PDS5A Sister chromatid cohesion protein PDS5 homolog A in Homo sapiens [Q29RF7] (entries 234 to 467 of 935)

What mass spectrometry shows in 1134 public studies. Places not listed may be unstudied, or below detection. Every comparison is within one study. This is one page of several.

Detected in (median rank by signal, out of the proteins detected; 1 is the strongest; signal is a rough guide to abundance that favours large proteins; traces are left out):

- HBEC3-KT cells  rank 1100 of 4600 (1 study)
- OV81.2 cells  rank 1300 of 7200 (1 study)
- Huh7 cells (Homo sapiens with Severe acute respiratory syndrome coronavirus 2)  rank 1200 of 5900 (2 studies, 700 to 1700)
- UPMM2 cells  rank 860 of 3000 (1 study)
- HUVEC-CS cells  rank 1200 of 5900 (1 study)
- UPMD2 cells  rank 890 of 3200 (1 study)
- lymphoma cell lines  rank 1500 of 9100 (1 study)
- pancreatic neuroendocrine neoplasm  rank 1300 of 7000 (1 study)
- fibroblasts (Homo sapiens with Murine respirovirus)  rank 1400 of 7300 (1 study)
- CuFi-5 cells  rank 980 of 3700 (1 study)
- SW1990 cells  rank 1300 of 7000 (1 study)
- mesenchymal stem cells  rank 1300 of 6900 (2 studies, 1100 to 1600)
- UM-UC-3 cells  rank 1000 of 4100 (2 studies, 510 to 1600)
- AC16 cells (Homo sapiens with Severe acute respiratory syndrome coronavirus 2)  rank 1100 of 4400 (1 study)
- HEK293 cells  rank 1200 of 5700 (50 studies, middle half 840 to 1600)
- H460 cells  rank 1100 of 4800 (2 studies, 780 to 1500)
- AsPC-1 cells  rank 1000 of 4000 (3 studies, 1000 to 1600)
- BT-549 cells  rank 1300 of 5900 (4 studies, 720 to 2000)
- neural stem cells  rank 1500 of 8400 (2 studies, 1500 to 1600)
- HCC827 cells  rank 1100 of 4500 (2 studies, 620 to 1600)
- mesangial cells  rank 1400 of 6800 (1 study)
- A375 cells  rank 1300 of 5900 (14 studies, middle half 910 to 1400)
- urothelial tumor cells  rank 1000 of 3700 (1 study)
- iPSC-derived retinal pigment epithelium  rank 1500 of 7600 (1 study)
- prostate cancer cells  rank 1500 of 8400 (2 studies, 1200 to 1900)
- H1299 cells  rank 1400 of 7300 (3 studies, 1400 to 3800)
- iPS cells  rank 980 of 3400 (5 studies, 580 to 2000)
- N/TERT keratinocytes  rank 1200 of 4700 (1 study)
- OVCAR-3 cells  rank 1600 of 8700 (2 studies, 1200 to 2000)
- C1R cells  rank 800 of 2200 (1 study)
- valve interstitial cells  rank 1500 of 7600 (1 study)
- RT-112 cells  rank 870 of 2600 (2 studies, 280 to 1500)
- A549-ACE2 cells (Homo sapiens with Severe acute respiratory syndrome coronavirus 2)  rank 1300 of 5700 (3 studies, 670 to 2100)
- MDA-MB-231 cells  rank 1200 of 4700 (34 studies, middle half 670 to 1500)
- LUHMES cells  rank 1200 of 4700 (2 studies)
- SH-SY5Y cells  rank 1500 of 7300 (14 studies, middle half 850 to 2200)
- double-positive cells  rank 1300 of 5800 (1 study)
- WPMY-1 cells  rank 960 of 3100 (1 study)
- low-grade serous ovarian cancer cells  rank 1000 of 3400 (1 study)
- hESC-derived organoids  rank 1500 of 7200 (1 study)
- A549-ACE2 cells  rank 1300 of 5700 (3 studies, 600 to 2200)
- colon organoids  rank 1300 of 5400 (2 studies, 490 to 2100)
- H4 cells  rank 1300 of 5100 (1 study)
- colorectal cancer organoids  rank 1400 of 6300 (2 studies, 780 to 2000)
- medulloblastoma tumor  rank 1600 of 8300 (1 study)
- NT2-D1 cells  rank 1200 of 4800 (1 study)
- bone marrow stromal stem cells  rank 1100 of 3700 (1 study)
- aortic endothelial cells  rank 1400 of 6100 (2 studies, 670 to 2100)
- synovial membrane  rank 1500 of 7000 (1 study)
- H9 embryonic stem cells  rank 1200 of 4600 (1 study)
- SK-MEL-28 cells  rank 1500 of 7000 (2 studies, 1400 to 1600)
- nasal mucosa  rank 1100 of 4000 (1 study)
- iPSC-derived myoblasts  rank 1400 of 5700 (1 study)
- SK-N-SH cells (Homo sapiens with Severe acute respiratory syndrome coronavirus 2)  rank 1200 of 4600 (1 study)
- induced hepatocytes  rank 1400 of 5900 (1 study)
- HT-1080 cells  rank 1300 of 5000 (5 studies, 450 to 2700)
- SK-OV-3 cells  rank 1200 of 4400 (4 studies, 940 to 3000)
- K562 cells  rank 1400 of 6000 (22 studies, middle half 930 to 1900)
- Caco-2 cells  rank 1300 of 4900 (6 studies, 870 to 1700)
- neurons  rank 1400 of 5800 (1 study)
- U-87 MG cells  rank 1600 of 7900 (2 studies, 1100 to 2200)
- SQ20B cells  rank 1100 of 3200 (1 study)
- T cells  rank 1200 of 4400 (5 studies, 640 to 1400)
- skin tumor  rank 1500 of 6500 (1 study)
- mammary epithelial and breast cancer cell lines  rank 1200 of 4300 (1 study)
- OPM-2 cells  rank 1700 of 8100 (1 study)
- OKF6/TERT1 cells  rank 1200 of 4100 (1 study)
- cerebral organoids  rank 1500 of 6100 (6 studies, 1100 to 1900)
- LP-1 cells  rank 1700 of 8100 (1 study)
- NCI-H292 cells  rank 850 of 2000 (1 study)
- retinal pigment epithelium  rank 1600 of 7100 (1 study)
- iPSC-derived microglia  rank 1600 of 6700 (2 studies, 820 to 2300)
- WM239A cells  rank 1600 of 7200 (1 study)
- MelJuSo cells  rank 1400 of 5000 (2 studies, 1100 to 1600)
- kidney tubulointerstitium  rank 1600 of 6800 (1 study)
- Ramos cells  rank 1300 of 4500 (5 studies, 770 to 1500)
- HEK293T cells  rank 1400 of 5400 (44 studies, middle half 940 to 1900)
- liver sinusoidal endothelial cells  rank 1600 of 6800 (1 study)
- EA.hy926 cells  rank 1700 of 7900 (2 studies, 1500 to 1900)
- H1688 cells  rank 900 of 2200 (1 study)
- pluripotent stem cell-derived neurons  rank 1200 of 4100 (1 study)
- NCI-H23 cells  rank 1400 of 5400 (2 studies, 1300 to 1600)
- testis  rank 1500 of 5700 (1 study)
- HEK293A cells  rank 1300 of 4400 (1 study)
- HSMM-C3 cells  rank 1300 of 4100 (1 study)
- HPAF-II cells  rank 1400 of 4900 (1 study)
- H292 cells  rank 810 of 1700 (1 study)
- glioblastoma stem cells  rank 1100 of 2900 (2 studies, 950 to 1200)
- organotypic epidermis  rank 1600 of 6700 (1 study)
- U251 cells  rank 1500 of 5400 (3 studies, 1400 to 2200)
- HaCaT cells  rank 1700 of 7100 (4 studies, 580 to 2500)
- MIA PaCa-2 cells  rank 1600 of 6100 (9 studies, middle half 1100 to 1700)
- intrahepatic cholangiocarcinoma cell lines  rank 1000 of 2700 (1 study)
- enteroids  rank 1600 of 6300 (1 study)
- H4 neuroglioma cells  rank 1200 of 3500 (1 study)
- HMC3 cells  rank 1800 of 8100 (2 studies, 1300 to 2300)
- A549 cells (Homo sapiens with Severe acute respiratory syndrome coronavirus 2)  rank 1400 of 4500 (3 studies, 1100 to 1500)
- RPTEC/TERT1 cells  rank 1300 of 4000 (1 study)
- SU-DIPGXIII cells  rank 1000 of 2600 (1 study)
- DKFZ-BT66 cells  rank 1500 of 5700 (1 study)
- Calu-3 cells (Homo sapiens with Severe acute respiratory syndrome coronavirus 2)  rank 1700 of 7400 (4 studies, 540 to 2800)
- liver spheroids  rank 1600 of 5900 (1 study)
- Huh1 cells  rank 1600 of 5900 (2 studies, 550 to 2600)
- KM12SM cells  rank 1700 of 6700 (1 study)
- HFF-1 cells (Homo sapiens with Human betaherpesvirus 5)  rank 1500 of 5100 (1 study)
- HPNE cells  rank 1400 of 4900 (1 study)
- THP-1 cells  rank 1400 of 4400 (20 studies, middle half 880 to 1500)
- RPMI-8226 cells  rank 1600 of 6200 (2 studies, 860 to 2400)
- MCF10A cells  rank 1400 of 4500 (10 studies, middle half 1200 to 1900)
- pelvis  rank 1500 of 5400 (1 study)
- MD55A3 cells  rank 1800 of 7700 (1 study)
- Flp-In 293 cells  rank 1800 of 7700 (1 study)
- patient-derived tumoroids  rank 1700 of 6600 (1 study)
- MM.1S cells  rank 1600 of 5600 (8 studies, middle half 750 to 1900)
- A375R cells  rank 1600 of 5600 (1 study)
- SW1463 cells  rank 1900 of 8600 (1 study)
- OMM2.5 cells  rank 1200 of 3400 (1 study)
- SW48 cells  rank 1200 of 3400 (1 study)
- astrocytes (Homo sapiens with Human immunodeficiency virus 1 with Severe acute respiratory syndrome coronavirus 2)  rank 1600 of 5600 (1 study)
- MCF-7 cells  rank 1400 of 4600 (31 studies, middle half 990 to 2000)
- telencephalic organoids  rank 1600 of 5900 (1 study)
- bone marrow mesenchymal stem cells  rank 1600 of 5500 (2 studies, 570 to 2600)
- H441 cells  rank 1800 of 7600 (3 studies, 990 to 1900)
- ChiPS4 cells  rank 1300 of 3900 (1 study)
- epidermis  rank 1100 of 2600 (1 study)
- HPAC cells  rank 1400 of 4300 (2 studies, 1100 to 1700)
- A549 cells  rank 1700 of 6300 (26 studies, middle half 1200 to 2100)
- SUM159PT cells  rank 1600 of 5600 (5 studies, 260 to 2400)
- MNT-1 cells  rank 1600 of 5800 (2 studies, 700 to 2500)
- KM12C cells  rank 1700 of 6800 (1 study)
- vertebra bone marrow  rank 1600 of 5400 (1 study)
- low-density neutrophils  rank 1200 of 3200 (1 study)
- fibroblasts (Homo sapiens with human cytomegalovirus)  rank 1700 of 6600 (1 study)
- Calu-3 cells  rank 1800 of 7400 (2 studies, 890 to 2800)
- spleen  rank 1200 of 3200 (1 study)
- CD8+ T cells  rank 1000 of 2400 (2 studies, 670 to 1400)
- lung  rank 1600 of 5800 (5 studies, 1300 to 3500)
- SiHa cells (Homo sapiens with Human papillomavirus type 16)  rank 1400 of 3900 (1 study)
- glioblastoma cells  rank 1700 of 6400 (5 studies, 440 to 4000)
- ECRF24 cells  rank 1200 of 3300 (1 study)
- MRC-5 cells (Homo sapiens with Simian adenovirus Y25 with Severe acute respiratory syndrome coronavirus 2)  rank 1700 of 5900 (1 study)
- MO3.13 cells  rank 1100 of 2400 (2 studies, 950 to 1200)
- NCI-H1650 cells  rank 1300 of 3300 (1 study)
- BJ-5ta cells  rank 1700 of 6400 (1 study)
- hepatic progenitor cells  rank 1300 of 3400 (1 study)
- RH36 cells  rank 1400 of 4300 (1 study)
- DAOY cells  rank 1700 of 5900 (2 studies, 1500 to 1900)
- Huh7 cells  rank 1900 of 7300 (10 studies, middle half 1100 to 2100)
- JSQ-3 cells  rank 1300 of 3300 (1 study)
- CD4+ CAR-T cells  rank 1600 of 5100 (1 study)
- NCI-H2030 cells  rank 1700 of 5600 (2 studies, 1500 to 1800)
- DLD-1 cells  rank 1400 of 3800 (9 studies, middle half 1100 to 1600)
- low-grade serous ovarian carcinoma cell lines  rank 1600 of 5500 (1 study)
- luminal progenitor cells  rank 1700 of 5800 (1 study)
- HT-29 cells  rank 1900 of 7100 (6 studies, 160 to 2400)
- RCC4 cells  rank 1800 of 6300 (1 study)
- A1847 cells  rank 1500 of 4400 (1 study)
- DKFZ-BT40 cells  rank 1700 of 5600 (1 study)
- pericytes  rank 1800 of 6500 (1 study)
- Panc-1 cells  rank 1800 of 6200 (6 studies, 670 to 3300)
- endothelial colony forming cells  rank 2100 of 8300 (1 study)
- MDA-MB-435 cells  rank 1000 of 2000 (1 study)
- RD cells  rank 2000 of 7700 (2 studies, 1600 to 2300)
- diffuse intrinsic pontine glioma cells  rank 1200 of 2600 (1 study)
- BT40 cells  rank 1500 of 4600 (1 study)
- iPSC-derived astrocytes (Homo sapiens with JC polyomavirus)  rank 2000 of 7600 (1 study)
- lentoid bodies  rank 2100 of 8700 (1 study)
- blood neutrophils  rank 1400 of 3900 (8 studies, middle half 1000 to 1800)
- NBL-S cells  rank 1400 of 3900 (1 study)
- bone marrow plasma cells  rank 1600 of 4900 (2 studies, 460 to 2700)
- umbilical cord blood  rank 1100 of 2200 (1 study)
- KMS-34 cells  rank 1600 of 4700 (1 study)
- pelvis bone marrow  rank 1700 of 5500 (1 study)
- NLF cells  rank 1400 of 3600 (1 study)
- BT-20 cells  rank 1800 of 6000 (2 studies, 940 to 2600)
- EGI-1 cells  rank 1800 of 5800 (1 study)
- THP-1 cells (Homo sapiens with Mycobacterium marinum)  rank 1300 of 3100 (1 study)
- QBI-293 cells  rank 1900 of 7000 (1 study)
- tonsil  rank 1400 of 3600 (2 studies, 1200 to 1600)
- BT-474 cells  rank 1800 of 5800 (4 studies, 200 to 2400)
- vertebra  rank 1800 of 5700 (1 study)
- H1975 cells  rank 1300 of 3000 (1 study)
- pancreatic duct-like organoids  rank 1700 of 5200 (2 studies, 1200 to 2200)
- Capan-2 cells  rank 1400 of 3700 (2 studies)
- colon cancer cells  rank 1800 of 6100 (1 study)
- chronic lymphocytic leukemia cells  rank 1500 of 3800 (3 studies, 630 to 1500)
- 2102Ep cells  rank 1300 of 3200 (1 study)
- astrocytes (Homo sapiens with Severe acute respiratory syndrome coronavirus 2)  rank 1800 of 5600 (1 study)
- LN-229 cells  rank 1300 of 2900 (1 study)
- DU145 cells  rank 1900 of 6200 (2 studies, 1600 to 2100)
- cancer-associated fibroblasts  rank 1900 of 6700 (2 studies, 1500 to 2400)
- OV231 cells  rank 2000 of 7200 (1 study)
- MKN cells  rank 1100 of 2200 (1 study)
- iPSC-derived macrophages  rank 2000 of 7200 (2 studies, 2000 to 2100)
- melanoma  rank 2100 of 7300 (3 studies, 1600 to 3300)
- NCI-H1975 cells  rank 1800 of 5500 (2 studies, 1500 to 2100)
- ovarian tumor  rank 2100 of 7300 (3 studies, 1400 to 2300)
- 1411H cells  rank 1100 of 2100 (1 study)
- esophagus  rank 1900 of 5800 (3 studies, 1800 to 3200)
- HepAD38 cells  rank 1600 of 4400 (1 study)
- B cells  rank 1300 of 2900 (3 studies, 100 to 1800)
- monocytes (Homo sapiens with Zika virus)  rank 1300 of 2800 (1 study)
- HFF cells infected with parasites (Toxoplasma gondii with Homo sapiens)  rank 1500 of 4000 (1 study)
- RPE1 cells  rank 1500 of 3800 (4 studies, 970 to 2100)
- prostate cancer organoids  rank 2100 of 7100 (1 study)
- induced neurons  rank 2100 of 7600 (3 studies, 580 to 2200)
- SCaBER cells  rank 1800 of 5400 (1 study)
- AC16 cells  rank 2000 of 6500 (2 studies, 1800 to 2200)
- ventricular zone  rank 1200 of 2600 (1 study)
- ARPE-19 cells  rank 2000 of 6600 (2 studies, 940 to 3000)
- PC-3 cells  rank 1900 of 5800 (10 studies, middle half 1300 to 2300)
- HEK293 Flp-In cells  rank 2300 of 8400 (1 study)
- trophoblast stem cells  rank 1800 of 5200 (2 studies, 1000 to 2500)
- pericytes (Homo sapiens with Human immunodeficiency virus 1 with Severe acute respiratory syndrome coronavirus 2)  rank 2000 of 6500 (1 study)
- EBC-1 cells  rank 2100 of 7100 (1 study)
- MEG-01 cells  rank 2100 of 7300 (2 studies, 1700 to 2500)
- LNCaP cells  rank 1900 of 6000 (7 studies, 1000 to 2100)
- bone marrow mesenchymal progenitor cells  rank 1500 of 3500 (1 study)
- CHLA-266 cells  rank 1300 of 2700 (1 study)
- HCT-15 cells  rank 1900 of 5900 (2 studies, 320 to 3500)
- ES-2 cells  rank 1700 of 4800 (1 study)
- HEL cells  rank 1900 of 5500 (1 study)
- MRC-5 cells  rank 1700 of 4700 (2 studies, 1600 to 1900)
- hepatocyte-like cells  rank 1400 of 3300 (1 study)
- metastatic pancreatic ductal adenocarcinoma tumor  rank 2100 of 7000 (1 study)
- ovary  rank 1500 of 3600 (2 studies, 1300 to 1700)
- T47D cells  rank 1800 of 4800 (7 studies, 140 to 2400)
- astrocytes  rank 1600 of 4000 (2 studies, 1400 to 1800)
- pericytes (Homo sapiens with Severe acute respiratory syndrome coronavirus 2)  rank 2100 of 6500 (1 study)
- bone marrow leukemic blasts  rank 1200 of 2200 (1 study)
- A2780 cells  rank 2200 of 7300 (3 studies, 1700 to 2300)
- pancreatic tumor  rank 2300 of 8200 (2 studies, 1500 to 3100)
- ABC-1 cells  rank 1500 of 3300 (1 study)
- 143B cells  rank 1700 of 4500 (1 study)